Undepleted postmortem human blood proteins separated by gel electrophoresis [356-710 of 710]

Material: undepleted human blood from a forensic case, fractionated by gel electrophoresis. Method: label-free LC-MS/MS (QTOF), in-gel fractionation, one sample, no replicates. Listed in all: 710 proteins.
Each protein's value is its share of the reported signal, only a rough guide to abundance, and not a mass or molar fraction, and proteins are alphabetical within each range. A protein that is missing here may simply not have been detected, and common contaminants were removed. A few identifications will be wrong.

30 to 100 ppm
  AARS1
  ACAA2
  ACAT2
  ACTR2
  ADD2
  ADH5
  ADH6
  ADK
  ADPRS
  ADSL
  AGER
  AGO2
  AGXT
  AKR1B1
  AKR1D1
  ALDH16A1
  ALDH2
  ALDH9A1
  ALDOC
  ANPEP
  ANXA4
  ARPC2
  ATIC
  ATP6V1E1/ATP6V1E2
  BCHE
  BLMH
  BROX
  BTD
  C2
  C4BPB
  CAPG
  CCT2
  CCT3
  CCT4
  CCT5
  CCT6A
  CCT8
  CD14
  CD163
  CKB
  CNDP2
  COPS3
  COPS5
  CPS1
  CRP
  CRYZ
  CTH
  CUL3
  CYB5R3
  CZIB
  DBH
  DCTN1
  DCTN3
  DCUN1D1
  DPP3
  EEF2
  EIF4E
  EIF6
  F13B
  F5
  FABP1/PRDM10
  FASN
  FBLN1
  FBXO7
  FDPS
  FERMT3
  FLOT1
  FSCN1
  FTH1
  FTL
  G6PD
  GCLM
  GET3
  GLIPR2
  GMPR
  GNPDA1/GNPDA2
  GPX4
  GSR
  GSS
  GSTM2/GSTM4/GSTM1
  GSTT1
  HAAO
  HDHD2
  HGD
  HK1
  HMGB1
  HNRNPA1/HNRNPA1L2
  HNRNPA2B1
  HSP90AB1
  HSPA5
  HSPB1
  HSPG2
  IDE
  IGHA2
  IGHV1-24
  IGHV2-26
  IGHV3-64
  IGHV3-7
  IGHV4-39
  IGKV3-15
  IGLV3-19
  IGLV9-49
  IPO5
  IPO7
  IPO9
  KHK
  LANCL1
  LHPP
  LYVE1
  MAPK1/MAPK3
  MAPRE1
  MDH2
  Mgu
  MMP9
  MPO
  MPP1
  MRC1
  MRI1
  MTAP
  MTHFD1
  NANS
  NAP1L4
  NIF3L1
  NIT2
  NNMT
  NSFL1C
  PAFAH1B1
  PAFAH1B2
  PCBP1/PCBP2
  PDCD6IP
  PDXP
  PFAS
  PFKL
  PGM2
  PITPNB
  PKLR
  PKM
  PLTP
  PNPO
  PPP1R7
  PRDX5
  PRPSAP2
  PSMB6
  PSMB7
  PSMC2
  PSMC3
  PSMC5
  PSMC6
  PSMD13
  PSMD5
  PSMD8
  PSMD9
  PSMF1
  PYGL
  RAB11A/RAB11B
  RAB5C
  RAB7A
  RAB8A/RAB13
  RAD23A
  RAP1B
  RAP2C/RAP2B/RAP2A
  RFESD
  RGN
  SCLT1
  SCRN2
  SEC14L2
  SEC14L4
  SERPINA4
  SERPINA7
  SHMT1
  SOD3
  STAB1
  TAGLN
  TAGLN2
  TANGO2
  TGM2
  TKT
  TNXB
  TPM4/TPM2
  TPP1
  TPT1
  TSNAX
  TST
  TTLL12
  TXN
  TYMP
  UBE2L3
  UROD
  WDR1
  XPO1
  XPO7

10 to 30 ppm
  ACAT1
  ACTN4
  ACTR1A
  ACTR3
  ADD1
  AIDA
  AKR7A2
  ALCAM
  ANP32B/ANP32A
  ANXA6
  ARPC1B
  ARPC3
  ARPC4
  AZU1
  BPNT1
  C11orf54
  CAST
  CBX3
  CCT7
  CD47
  CFD
  CHMP4A
  CLIC4
  CMBL
  CMPK1
  CNP
  COL14A1
  COL3A1
  COPS2
  COPS7B
  CPB2
  CTSG
  CUL1
  CYB5A
  DECR1
  DMTN
  DNPH1
  EEF1A1/EEF1A1P5
  EIF2B1
  EIF2S1
  EIF4A2
  ELOB
  EMILIN1
  ENO3
  EPB42
  EPHX1
  ETFA
  F11
  FABP3
  FKBP4
  FN3K
  FTCD
  GALE
  GDI1
  GGH
  GLRX3
  GNAI2
  GNB1
  GPLD1
  GPT
  GPX3
  GSTZ1
  GYG1
  GYPA
  H4C1
  HDGF
  HEBP2
  HK3
  HLA-B
  HMGCS2
  HNMT
  HNRNPK
  HSP90B1
  IGHD
  IGLV3-9
  IGLV5-45
  IMPA1
  IST1
  ITGA2B
  JUP
  LANCL2
  LIPC
  LMNA
  MMP8
  MMRN1
  MYH9
  NID1
  PBLD
  PDXK
  PFN1
  PGM2L1
  PIP4K2A/PIP4K2B
  PLEK
  PLIN3
  PPCS
  PPME1
  PPP6C
  PRKACA
  PRPS2
  PSAT1
  PSMB8
  PSMD12
  PSMD14
  PSMD3
  PSMD7
  PTGDS
  PTPRF
  PYCR3
  RAB1A
  RAB21
  RALA
  RANBP1
  RBM8A
  RNF123
  RPSA
  SEPTIN7
  SERPINA5
  SULT1A1
  TATDN1
  TBCA
  TKFC
  TTC38
  UBAC1
  UBE2N/UBE2NL
  UCHL5
  UPB1
  VASN
  WBP2
  WDR77
  YKT6

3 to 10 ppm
  ATG3
  ATP6V1A
  COL1A2
  COPS8
  CORO1A
  DARS1
  DSP
  ENO2
  FABP5/FABP5P3
  GNPNAT1
  GPHN
  HDDC3
  HSPBP1
  ICAM1
  IGLL1
  IQGAP1
  MAT2B
  MNDA
  NUDT1
  PDIA4
  PRPSAP1
  RAB2A/RAB2B
  RHOA
  RPLP0
  TCP1
  THOP1
  TMOD1/TMOD4
  TPM1
  USP7

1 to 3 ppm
  ASAH1
  PRKAR1A
  SCFD1
  WARS1

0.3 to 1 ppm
  GAA